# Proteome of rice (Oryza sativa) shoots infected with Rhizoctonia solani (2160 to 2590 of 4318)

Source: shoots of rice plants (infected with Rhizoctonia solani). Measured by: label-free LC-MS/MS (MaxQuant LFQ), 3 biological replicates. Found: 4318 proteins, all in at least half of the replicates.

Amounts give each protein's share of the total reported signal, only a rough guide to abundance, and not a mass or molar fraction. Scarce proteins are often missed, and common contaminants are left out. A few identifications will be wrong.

| gene | protein | amount (ppm) |
| --- | --- | --- |
| Os08g0543400 | Os08g0543400 protein | 34 |
| LOC_Os03g20860 | Expressed protein | 34 |
| CBL6 | Calcineurin B-like protein 6 | 34 |
| Os05g0539400 | Beta-galactosidase 8 | 34 |
| Os01g0908700 | Os01g0908700 protein | 34 |
| TIM13 | Mitochondrial import inner membrane translocase subunit Tim13 | 34 |
| Os05g0556700 | CCT-beta | 34 |
| Os07g0627800 | Os07g0627800 protein | 34 |
| Os08g0176800 | Os08g0176800 protein | 33 |
| Os02g0771600 | 1-aminocyclopropane-1-carboxylate oxidase 1 | 33 |
| Os01g0321300 | chloroplast protein-transporting ATPase | 33 |
| Os09g0280300 | Os09g0280300 protein | 33 |
| Os08g0366100 | Os08g0366100 protein | 33 |
| Os02g0120900 | Os02g0120900 protein | 33 |
| EXPB4 | Expansin-B4 | 33 |
| LOC_Os03g44620 | DNAJ-like protein | 33 |
| Os01g0178000 | Os01g0178000 protein | 33 |
| Os08g0542000 | Methionine aminopeptidase 2 | 33 |
| Os01g0708600 | Trafficking protein particle complex subunit | 33 |
| Os05g0150000 | Pyridoxal phosphate homeostasis protein | 33 |
| Os02g0815000 | Os02g0815000 protein | 33 |
| NCBP | Eukaryotic translation initiation factor NCBP | 33 |
| Os01g0223200 | Os01g0223200 protein | 33 |
| Os02g0121000 | Glutamate--tRNA ligase, chloroplastic/mitochondrial | 33 |
| OSJNBa0064D20.9 | OSJNBa0064D20.9 protein | 33 |
| Os07g0555200 | Eukaryotic translation initiation factor 4G | 33 |
| OsCyp3 | Peptidyl-prolyl cis-trans isomerase | 33 |
| Os09g0370200 | Os09g0370200 protein | 33 |
| Os04g0607000 | Os04g0607000 protein | 33 |
| Os01g0974000 | Os01g0974000 protein | 33 |
| Os07g0170100 | 3-methyl-2-oxobutanoate dehydrogenase (2-methylpropanoyl-transferring) | 33 |
| Os05g0344200 | Os05g0344200 protein | 33 |
| LOC_Os10g19880 | Large secreted protein, putative, expressed | 33 |
| Os04g0107700 | Os04g0107700 protein | 33 |
| Os05g0156700 | Os05g0156700 protein | 33 |
| LOC_Os03g27320 | Os03g0390700 protein | 33 |
| Os01g0579900 | Os01g0579900 protein | 33 |
| Os08g0254900 | Os08g0254900 protein | 33 |
| LOC_Os03g63380 | Expressed protein | 33 |
| Os07g0166700 | Os07g0166700 protein | 33 |
| Os02g0101700 | HECT-type E3 ubiquitin transferase | 32 |
| Os03g0717000 | Os03g0717000 protein | 32 |
| Os05g0256000 | Eukaryotic translation initiation factor 3 subunit I | 32 |
| Os05g0592000 | Os05g0592000 protein | 32 |
| Os01g0566900 | Os01g0566900 protein | 32 |
| LOC_Os12g16220 | Isoflavone reductase, putative, expressed | 32 |
| Os02g0176100 | Os02g0176100 protein | 32 |
| Os02g0259600 | Os02g0259600 protein | 32 |
| Os04g0452000 | Probable protein phosphatase 2C 41 | 32 |
| Os06g0584200 | Os06g0584200 protein | 32 |
| Os06g0110100 | protein-tyrosine-phosphatase | 32 |
| MCCA | Methylcrotonoyl-CoA carboxylase subunit alpha, mitochondrial | 32 |
| Os01g0758300 | phosphoenolpyruvate carboxylase | 32 |
| CPK12 | Calcium-dependent protein kinase 12 | 32 |
| Os01g0214200 | Os01g0214200 protein | 32 |
| Os05g0517200 | alpha,alpha-trehalose-phosphate synthase (UDP-forming) | 32 |
| OAT | Ornithine aminotransferase, mitochondrial | 32 |
| LIP1 | Os06g0148200 protein | 32 |
| Os05g0355400 | Os05g0355400 protein | 32 |
| LOC_Os11g02440 | Chalcone-flavonone isomerase family protein | 32 |
| Os07g0657900 | Thioredoxin reductase NTRC | 32 |
| HXK7 | Hexokinase-7 | 32 |
| B1046G12.39 | phosphoribosylaminoimidazole carboxylase | 32 |
| LOC_Os12g31800 | Os12g0502200 protein | 32 |
| Os06g0724600 | Os06g0724600 protein | 32 |
| OJA1212_C06.23 | Acetyltransferase component of pyruvate dehydrogenase complex | 32 |
| Os08g0338700 | GrpE protein homolog | 32 |
| OsIDHc:1 | NAD-dependent isocitrate dehydrogenase c1 | 31 |
| Os01g0633200 | Os01g0633200 protein | 31 |
| Os01g0276500 | Os01g0276500 protein | 31 |
| Os08g0560500 | Carboxypeptidase | 31 |
| CESA2 | Probable cellulose synthase A catalytic subunit 2 [UDP-forming] | 31 |
| Os06g0590301 | Os06g0590301 protein | 31 |
| Os05g0533100 | Os05g0533100 protein | 31 |
| LOC_Os03g21810 | Insulinase containing protein, expressed | 31 |
| Os05g0542900 | Os05g0542900 protein | 31 |
| Os07g0632800 | non-specific serine/threonine protein kinase | 31 |
| Os06g0559500 | Os06g0559500 protein | 31 |
| Os05g0474400 | PRA1 family protein | 31 |
| LOC_Os03g26630 | Os03g0383800 protein | 31 |
| Os05g0490200 | Os05g0490200 protein | 31 |
| Os09g0505300 | Acyl-[acyl-carrier-protein] hydrolase | 31 |
| Os10g0415800 | Acylamino-acid-releasing enzyme 2 | 31 |
| Os02g0806600 | Os02g0806600 protein | 31 |
| LTPL1 | Non-specific lipid transfer protein-like 1 | 31 |
| Os04g0376300 | 3-oxoacyl-[acyl-carrier-protein] reductase | 31 |
| Os09g0487500 | Os09g0487500 protein | 31 |
| Os06g0112200 | Os06g0112200 protein | 31 |
| Os02g0668100 | Os02g0668100 protein | 31 |
| LOC_Os11g39220 | Acyl-coenzyme A oxidase | 31 |
| Os04g0183500 | Os04g0183500 protein | 31 |
| LOC_Os10g36470 | Methionine aminopeptidase | 31 |
| Os05g0542800 | Os05g0542800 protein | 31 |
| Os10g0573800 | Os10g0573800 protein | 31 |
| LOC_Os10g31900 | Splicing factor 3B subunit 4 | 31 |
| Os04g0558400 | acyl-CoA hydrolase | 30 |
| 4CLL4 | 4-coumarate--CoA ligase-like 4 | 30 |
| Os04g0348300 | Os04g0348300 protein | 30 |
| ARP7 | Actin-related protein 7 | 30 |
| OJ1111_A10.15 | Os05g0186000 protein | 30 |
| LOC_Os03g11060 | MFP1 attachment factor 1 | 30 |
| Os05g0188500 | Cohesin subunit SA-3 | 30 |
| Os08g0139100 | Os08g0139100 protein | 30 |
| ALDH1a | Aldehyde dehydrogenase 1 | 30 |
| Os01g0158200 | Carboxypeptidase | 30 |
| Os09g0543100 | Phospholipase D | 30 |
| Os01g0367900 | Probable chromatin-remodeling complex ATPase chain | 30 |
| Os06g0254700 | Os06g0254700 protein | 30 |
| Os02g0229400 | Os02g0229400 protein | 30 |
| ISA3 | Isoamylase 3, chloroplastic | 30 |
| RPL5A | Large ribosomal subunit protein uL18z | 30 |
| Os02g0252100 | Os02g0252100 protein | 30 |
| Os05g0346500 | mannosyl-glycoprotein endo-beta-N-acetylglucosaminidase | 30 |
| Os01g0777000 | Conserved oligomeric Golgi complex subunit 1 | 30 |
| Os06g0210500 | Os06g0210500 protein | 30 |
| Os06g0211300 | Os06g0211300 protein | 30 |
| prx88 | Peroxidase | 30 |
| Os05g0401200 | Os05g0401200 protein | 30 |
| Os01g0778800 | Os01g0778800 protein | 30 |
| CCS | Copper chaperone for superoxide dismutase, chloroplastic | 30 |
| Os02g0437800 | Os02g0437800 protein | 30 |
| Os07g0503500 | Glycosyltransferase | 30 |
| LOC_Os03g21720 | Os03g0335300 protein | 30 |
| HCT1 | Hydroxycinnamoyltransferase 1 | 30 |
| Os07g0252000 | Probable cytosolic iron-sulfur protein assembly protein CIAO1 homolog | 29 |
| LOC_Os03g57040 | AP complex subunit sigma | 29 |
| Os02g0717300 | Os02g0717300 protein | 29 |
| CUL1 | Cullin-1 | 29 |
| Os05g0168800 | Os05g0168800 protein | 29 |
| Os09g0540600 | Os09g0540600 protein | 29 |
| Os07g0578600 | 5-formyltetrahydrofolate cyclo-ligase | 29 |
| LOC_Os03g14900 | NB-ARC domain containing protein, expressed | 29 |
| Os03g0713000 | Threonine dehydratase | 29 |
| LOC_Os03g25140 | peptidylprolyl isomerase | 29 |
| LOC_Os10g27340 | procollagen-proline 4-dioxygenase | 29 |
| Os01g0120300 | leucine--tRNA ligase | 29 |
| prx29 | Peroxidase | 29 |
| Os01g0511100 | Os01g0511100 protein | 29 |
| GWD3 | Phosphoglucan, water dikinase, chloroplastic | 29 |
| Os02g0469200 | Os02g0469200 protein | 29 |
| Os09g0347700 | Os09g0347700 protein | 29 |
| Os01g0314300 | Os01g0314300 protein | 29 |
| Os01g0971400 | Os01g0971400 protein | 29 |
| LOC_Os03g07800 | Os03g0174100 protein | 29 |
| Os07g0205700 | Os07g0205700 protein | 29 |
| Os09g0494200 | chitinase | 29 |
| LOC_Os12g04150 | Cell death associated protein, putative, expressed | 29 |
| Os01g0159400 | Os01g0159400 protein | 29 |
| Os09g0461900 | Os09g0461900 protein | 29 |
| LOC_Os11g41890 | Os11g0637700 protein | 29 |
| Os01g0652100 | Os01g0652100 protein | 29 |
| Os04g0459900 | Os04g0459900 protein | 29 |
| EXPB3 | Expansin-B3 | 29 |
| LOC_Os03g62600 | Os03g0843100 protein | 29 |
| LOC_Os03g20750 | Mitochondrial import receptor subunit TOM40, putative, expressed | 29 |
| Os04g0254000 | 4-hydroxy-tetrahydrodipicolinate synthase | 29 |
| Os05g0123200 | Os05g0123200 protein | 29 |
| LOC_Os03g37270 | Os03g0569900 protein | 29 |
| Os01g0532200 | Os01g0532200 protein | 29 |
| Os05g0549000 | Os05g0549000 protein | 29 |
| P58B/P58A | DnaJ protein P58IPK homolog B | 29 |
| Os02g0276400 | Os02g0276400 protein | 29 |
| Os02g0709800 | TBC1 domain family member 15 | 29 |
| Os05g0357600 | Os05g0357600 protein | 29 |
| Os02g0778400 | UMP-CMP kinase 4 | 29 |
| Os05g0306000 | Os05g0306000 protein | 28 |
| LOC_Os03g50160 | Plantacyanin | 28 |
| Os01g0106200 | Protein RER1 | 28 |
| Os05g0593800 | non-specific serine/threonine protein kinase | 28 |
| LOC_Os10g33630 | Adaptin ear-binding coat-associated protein 2, putative, expressed | 28 |
| Os02g0187500 | Os02g0187500 protein | 28 |
| Os01g0293900 | Os01g0293900 protein | 28 |
| Os02g0127700 | Ribose-phosphate pyrophosphokinase 1, chloroplastic | 28 |
| Os01g0787600 | Os01g0787600 protein | 28 |
| Os08g0178700 | Diacylglycerol kinase | 28 |
| Os08g0547100 | Probable 6-phosphogluconolactonase 3, chloroplastic | 28 |
| Os09g0482200 | Os09g0482200 protein | 28 |
| LOC_Os03g57760 | 25.3 kDa vesicle transport protein, putative, expressed | 28 |
| Os02g0475300 | Os02g0475300 protein | 28 |
| Os07g0644300 | Pre-mRNA-splicing factor SYF1 | 28 |
| Os07g0608700 | Small nuclear ribonucleoprotein G | 28 |
| Os06g0567200 | L-ascorbate oxidase | 28 |
| U2AF65A | Splicing factor U2af large subunit A | 28 |
| LOC_Os03g62110 | Nicotinate phosphoribosyltransferase | 28 |
| Os03g0222600 | Os03g0222600 protein | 28 |
| Os09g0553900 | Os09g0553900 protein | 28 |
| LOC_Os03g61810 | Guanine deaminase, putative, expressed | 28 |
| LOC_Os10g28320 | Auxin-induced protein PCNT115, putative, expressed | 28 |
| Os03g0651800 | Putative germin-like protein 3-2 | 28 |
| EXPA7 | Expansin-A7 | 28 |
| LOC_Os03g25970 | KH domain-containing protein, putative, expressed | 28 |
| Os01g0303800 | Os01g0303800 protein | 28 |
| Os01g0610500 | Protein YIP | 28 |
| Os04g0405100 | Os04g0405100 protein | 28 |
| CYP93G1 | Cytochrome P450 93G1 | 28 |
| LOC_Os12g35670 | Os12g0541700 protein | 28 |
| PDIL5-1 | Protein disulfide isomerase-like 5-1 | 27 |
| LOC_Os03g07100 | Os03g0167000 protein | 27 |
| Os11g0256050 | Os11g0256050 protein | 27 |
| Os01g0134900 | Os01g0134900 protein | 27 |
| EXPA4 | Expansin-A4 | 27 |
| EXPA2 | Expansin-A2 | 27 |
| ycf4 | Photosystem I assembly protein Ycf4 | 27 |
| Os06g0653800 | Os06g0653800 protein | 27 |
| Os07g0581300 | Os07g0581300 protein | 27 |
| Os05g0429500 | Carboxymethylenebutenolidase homolog | 27 |
| LOC_Os03g58130 | Os03g0795500 protein | 27 |
| Os03g0859100 | Os03g0859100 protein | 27 |
| CYP74A2 | Allene oxide synthase 2 | 27 |
| CERK1 | Chitin elicitor receptor kinase 1 | 27 |
| Os03g0712400 | Os03g0712400 protein | 27 |
| Os08g0299200 | Os08g0299200 protein | 27 |
| Os04g0636600 | Os04g0636600 protein | 27 |
| LOC_Os11g34720 | Purple acid phosphatase | 27 |
| Os11g0162200 | Cytochrome b-c1 complex subunit 6 | 27 |
| Os02g0652600 | Os02g0652600 protein | 27 |
| LOC_Os10g36690 | Methyltransferase | 27 |
| Os04g0118900 | Os04g0118900 protein | 27 |
| P0410E01.39-1 | Os01g0614700 protein | 27 |
| Os06g0697400 | Os06g0697400 protein | 27 |
| Os01g0290000 | Os01g0290000 protein | 27 |
| LOC_Os12g29760 | Os12g0482700 protein | 27 |
| Os06g0163200 | Os06g0163200 protein | 27 |
| Os06g0567900 | L-ascorbate oxidase | 27 |
| Os07g0664400 | Os07g0664400 protein | 27 |
| Os02g0820000 | Serine/threonine-protein phosphatase | 27 |
| SSIII-1 | starch synthase | 27 |
| LOC_Os11g32240 | Obtusifoliol 14-alpha demethylase | 27 |
| PHI-1 | Protein PHOSPHATE-INDUCED 1 homolog | 27 |
| LOC_Os03g27120 | ICE-like protease p20 domain containing protein, expressed | 27 |
| Os07g0196200 | Os07g0196200 protein | 27 |
| Os08g0524000 | Signal recognition particle receptor subunit beta | 27 |
| RSZP21 | Serine/arginine-rich splicing factor RSZ21 | 27 |
| prx64 | Peroxidase | 27 |
| Os04g0635800 | Os04g0635800 protein | 27 |
| Os04g0181100 | Os04g0181100 protein | 27 |
| Os09g0441400 | Os09g0441400 protein | 26 |
| Os02g0787300 | mitogen-activated protein kinase kinase | 26 |
| Os04g0535600 | beta-fructofuranosidase | 26 |
| LOC_Os12g10320 | Os12g0204500 protein | 26 |
| Os01g0698000 | Os01g0698000 protein | 26 |
| Os04g0467700 | indole-3-glycerol-phosphate synthase | 26 |
| LOC_Os03g64020 | Expressed protein | 26 |
| Os03g0224300 | Trehalose 6-phosphate phosphatase | 26 |
| OSJNBb0043H23.11 | Os05g0222200 protein | 26 |
| Os02g0722300 | Transmembrane 9 superfamily member | 26 |
| Os08g0224500 | glucan endo-1,3-beta-D-glucosidase | 26 |
| GLB | Nitrogen regulatory protein P-II homolog | 26 |
| Os03g0683700 | Os03g0683700 protein | 26 |
| LOC_Os03g07150 | Serine/threonine-protein phosphatase | 26 |
| LOC_Os03g57140 | Expressed protein | 26 |
| Os07g0450000 | Os07g0450000 protein | 26 |
| Os02g0177800 | Os02g0177800 protein | 26 |
| Os08g0192900 | Nucleolin 1 | 26 |
| CPK28 | Calcium-dependent protein kinase 28 | 26 |
| LOC_Os03g12140 | glucan endo-1,3-beta-D-glucosidase | 26 |
| LOC_Os03g64110 | Os03g0858400 protein | 26 |
| Os07g0687100 | Os07g0687100 protein | 26 |
| Os09g0401200 | TPR repeat-containing thioredoxin TDX | 26 |
| Os03g0807500 | Os03g0807500 protein | 26 |
| Os05g0465100 | Os05g0465100 protein | 26 |
| prx122 | Peroxidase | 26 |
| Os09g0375100 | Os09g0375100 protein | 26 |
| PLP2 | Patatin-like protein 2 | 26 |
| Os01g0102600 | Os01g0102600 protein | 26 |
| Os06g0139900 | Proteasome subunit beta | 26 |
| Os03g0328000 | Os03g0328000 protein | 26 |
| Os02g0822200 | Ubiquitin carboxyl-terminal hydrolase | 26 |
| Os09g0339000 | Os09g0339000 protein | 26 |
| LOC_Os10g30370 | Os10g0439600 protein | 26 |
| RGG2 | Guanine nucleotide-binding protein subunit gamma 2 | 26 |
| Os01g0830000 | Os01g0830000 protein | 26 |
| Os09g0467100 | Phosphoribosylaminoimidazole-succinocarboxamide synthase, chloroplastic | 26 |
| Os07g0469100 | Os07g0469100 protein | 25 |
| Os01g0913100 | Os01g0913100 protein | 25 |
| OJA1212_C06.19 | Os02g0104800 protein | 25 |
| Os07g0573800 | Os07g0573800 protein | 25 |
| LOC_Os11g03470 | Homoserine dehydrogenase | 25 |
| Os07g0507000 | Probable protein phosphatase 2C 62 | 25 |
| GRXS7 | Monothiol glutaredoxin-S7, chloroplastic | 25 |
| Os07g0191000 | histidinol-phosphatase | 25 |
| Os07g0122400 | Os07g0122400 protein | 25 |
| Os09g0530000 | Os09g0530000 protein | 25 |
| CUTA1 | Protein CutA 1, chloroplastic | 25 |
| Os06g0711800 | Os06g0711800 protein | 25 |
| Os06g0214300 | Os06g0214300 protein | 25 |
| LOC_Os10g36780 | Os10g0511600 protein | 25 |
| LOC_Os03g11200 | Os03g0210400 protein | 25 |
| Os01g0721900 | Os01g0721900 protein | 25 |
| Os01g0918200 | Small ubiquitin-related modifier | 25 |
| LOC_Os11g43890 | Expressed protein | 25 |
| prx39 | Peroxidase | 25 |
| LOC_Os03g06980 | Expressed protein | 25 |
| Os06g0150400 | Os06g0150400 protein | 25 |
| DHN1 | Dehydrin DHN1 | 25 |
| Os02g0205200 | Os02g0205200 protein | 25 |
| Os09g0533100 | Pantothenate kinase 2 | 25 |
| Os02g0812400 | Translation initiation factor eIF2B subunit epsilon | 25 |
| API5 | Apoptosis inhibitor 5-like protein API5 | 25 |
| Os09g0556000 | Signal peptidase complex subunit 3 | 25 |
| BADH1 | Betaine aldehyde dehydrogenase 1 | 25 |
| LOC_Os11g10870 | Dirigent protein | 25 |
| LOC_Os11g41900 | 1-acylglycerol-3-phosphate O-acyltransferase | 25 |
| BIP103 | Proton pump-interactor BIP103 | 25 |
| Os02g0158400 | Os02g0158400 protein | 25 |
| Os02g0506500 | Ubiquitin-like modifier-activating enzyme 5 | 25 |
| Os01g0707300 | Os01g0707300 protein | 25 |
| LOC_Os03g59360 | Os03g0808300 protein | 25 |
| LOC_Os11g35400 | Long-chain-fatty-acid--CoA ligase | 25 |
| LOC_Os12g38170 | Os12g0569500 protein | 25 |
| CAL1 | Defensin-like protein CAL1 | 25 |
| Os07g0585100 | Os07g0585100 protein | 25 |
| URH1 | Probable uridine nucleosidase 1 | 25 |
| OsAHL2 | AT-hook motif nuclear-localized protein | 25 |
| Os04g0574200 | Os04g0574200 protein | 25 |
| LOC_Os03g18420 | CHCH domain containing protein, expressed | 25 |
| Os01g0585300 | Os01g0585300 protein | 25 |
| Os08g0320400 | indole-3-glycerol-phosphate synthase | 25 |
| LOC_Os10g38140 | glutathione transferase | 25 |
| Os08g0141300 | Os08g0141300 protein | 24 |
| ndhJ | NAD(P)H-quinone oxidoreductase subunit J, chloroplastic | 24 |
| Os01g0711400 | glycine dehydrogenase (aminomethyl-transferring) | 24 |
| Os02g0670500 | Os02g0670500 protein | 24 |
| SSRP1-A | FACT complex subunit SSRP1-A | 24 |
| CBP31 | Serine carboxypeptidase-like | 24 |
| LOC_Os03g61010 | non-specific serine/threonine protein kinase | 24 |
| Os03g0839100 | Os03g0839100 protein | 24 |
| Os04g0614700 | Os04g0614700 protein | 24 |
| Os07g0587400 | Os07g0587400 protein | 24 |
| Os02g0793100 | Os02g0793100 protein | 24 |
| Os02g0756800 | Os02g0756800 protein | 24 |
| Os05g0475400 | alanine--glyoxylate transaminase | 24 |
| Os05g0592100 | ATP-dependent Clp protease proteolytic subunit | 24 |
| LOC_Os11g01170 | Os11g0102600 protein | 24 |
| Os02g0100700 | Os02g0100700 protein | 24 |
| Os06g0652400 | Probable GDP-L-fucose synthase 1 | 24 |
| FACE1 | CAAX prenyl protease 1 homolog | 24 |
| LOC_Os12g31830 | Hydrolase, carbon-nitrogen family protein, expressed | 24 |
| LOC_Os03g44900 | Not1 N-terminal domain, CCR4-Not complex component family protein, expressed | 24 |
| Os08g0524400 | Os08g0524400 protein | 24 |
| P0506B12.41-2 | Os01g0837300 protein | 24 |
| Os08g0155100 | Os08g0155100 protein | 24 |
| LOC_Os10g36848 | Cytochrome P450 84A1, putative, expressed | 24 |
| Os02g0190600 | lycopene beta-cyclase | 24 |
| MCM2 | DNA replication licensing factor MCM2 | 24 |
| Os03g0833100 | Os03g0833100 protein | 24 |
| Os08g0430200 | Ubiquitin receptor RAD23 | 24 |
| Os02g0122400 | Os02g0122400 protein | 24 |
| Os04g0591000 | Os04g0591000 protein | 24 |
| Os04g0614000 | 2,4-dienoyl-CoA reductase [(3E)-enoyl-CoA-producing] | 24 |
| Os01g0945800 | Os01g0945800 protein | 24 |
| Os05g0103100 | Os05g0103100 protein | 24 |
| Os06g0130500 | Peptidyl-prolyl cis-trans isomerase | 24 |
| Os03g0656100 | Os03g0656100 protein | 24 |
| Os08g0537800 | ubiquitinyl hydrolase 1 | 24 |
| Os07g0413800 | Os07g0413800 protein | 24 |
| Os02g0831800 | Homoserine kinase | 24 |
| TRS120 | Trafficking protein particle complex II-specific subunit 120 homolog | 24 |
| Os08g0417000 | 2-oxoglutarate-dependent dioxygenase DAO | 24 |
| Os02g0208100 | ADP,ATP carrier protein | 24 |
| Os04g0430200 | Os04g0430200 protein | 24 |
| Os03g0145800 | Os03g0145800 protein | 24 |
| NFYB2 | Nuclear transcription factor Y subunit B-2 | 23 |
| BGLU4 | Beta-glucosidase 4 | 23 |
| Os02g0590400 | Os02g0590400 protein | 23 |
| LOC_Os03g27190 | ICE-like protease p20 domain containing protein, expressed | 23 |
| Os01g0559600 | Os01g0559600 protein | 23 |
| PAP3 | Probable plastid-lipid-associated protein 3, chloroplastic | 23 |
| Os02g0785800 | Os02g0785800 protein | 23 |
| APX3 | Probable L-ascorbate peroxidase 3, peroxisomal | 23 |
| B1136D08.130 | CBS domain containing protein | 23 |
| Os02g0150300 | Os02g0150300 protein | 23 |
| Os10g0498500 | Os10g0498500 protein | 23 |
| STT3B | Dolichyl-diphosphooligosaccharide--protein glycosyltransferase subunit STT3B | 23 |
| PRMT10 | Protein arginine N-methyltransferase PRMT10 | 23 |
| MCM7 | DNA replication licensing factor MCM7 | 23 |
| eIF4E | Eukaryotic translation initiation factor 4E-1 | 23 |
| LOC_Os12g36950 | CTP synthase | 23 |
| Os01g0764400 | Chorismate mutase | 23 |
| Os06g0338900 | Translation initiation factor eIF2B subunit gamma | 23 |
| Os01g0168100 | Os01g0168100 protein | 23 |
| Os04g0206700 | Glycosyltransferase | 23 |
| AGPS1 | Glucose-1-phosphate adenylyltransferase small subunit 1, chloroplastic/amyloplastic | 23 |
| LOC_Os03g15120 | Imidazole glycerol phosphate synthase hisHF | 23 |
| Os09g0542000 | Os09g0542000 protein | 23 |
| Os04g0530600 | Thioredoxin M2, chloroplastic | 23 |
| Os08g0378900 | Thioredoxin-like protein CITRX, chloroplastic | 23 |
| Os09g0408600 | Dihydrolipoamide acetyltransferase component of pyruvate dehydrogenase complex | 23 |
| Os10g0465800 | Os10g0465800 protein | 23 |
| LOC_Os11g16550 | GUN4-like family protein, expressed | 23 |
| Os08g0320100 | Os08g0320100 protein | 23 |
| Os01g0612900 | Os01g0612900 protein | 23 |
| LOC_Os03g47610 | Os03g0679700 protein | 23 |
| Os02g0107000 | Os02g0107000 protein | 23 |
| LOC_Os11g05260 | 2-carboxy-D-arabinitol-1-phosphatase | 23 |
| Os08g0427900 | Os08g0427900 protein | 23 |
| PRMT5 | Protein arginine N-methyltransferase 5 | 23 |
| Os09g0501850 | peptidylprolyl isomerase | 23 |
| Os02g0709200 | histidinol-phosphate transaminase | 23 |
| Os01g0748900 | Os01g0748900 protein | 23 |
| Os05g0490800 | Proteasome subunit alpha type | 23 |
| Os12g0428600 | HECT-type E3 ubiquitin transferase | 23 |
| Os02g0538700 | Os02g0538700 protein | 23 |
| Os02g0567800 | Os02g0567800 protein | 22 |
| Os08g0556900 | Os08g0556900 protein | 22 |
| Cht6 | Chitinase 6 | 22 |
| Os02g0717500 | Os02g0717500 protein | 22 |
| Os02g0647900 | Aldehyde dehydrogenase | 22 |
| Os07g0490400 | peptidylprolyl isomerase | 22 |
| P0702B09.41-2 | dihydropyrimidinase | 22 |
| Os10g0575200 | Os10g0575200 protein | 22 |
| Os01g0141100 | Os01g0141100 protein | 22 |
| Os05g0559900 | Os05g0559900 protein | 22 |
| Os09g0516300 | Os09g0516300 protein | 22 |
| LOC_Os03g63590 | Cleavage and polyadenylation specificity factor, 73 kDa subunit, putative, expressed | 22 |
| Os05g0171200 | Os05g0171200 protein | 22 |
| Os07g0520400 | Os07g0520400 protein | 22 |
| Os08g0424200 | Os08g0424200 protein | 22 |
| Os05g0401000 | Os05g0401000 protein | 22 |
| Os03g0645100 | Pyruvate dehydrogenase E1 component subunit beta-4, chloroplastic | 22 |
| Os03g0856200 | Coatomer subunit zeta | 22 |
| LOC_Os11g02630 | Expressed protein | 22 |
| Os05g0589000 | Os05g0589000 protein | 22 |
| Os02g0543000 | Os02g0543000 protein | 22 |
| ARF12/ARF25 | Auxin response factor 12 | 22 |
| 4CLL1 | 4-coumarate--CoA ligase-like 1 | 22 |
| LOC_Os03g12560 | Expressed protein | 22 |
| Os08g0120600 | Fructose-bisphosphate aldolase | 22 |
| Os04g0131900 | sterol 3beta-glucosyltransferase | 22 |
| OSJNBa0049B20.19 | Isocitrate dehydrogenase [NADP] | 22 |
| LOC_Os11g24450 | Mitochondrial carrier protein, expressed | 22 |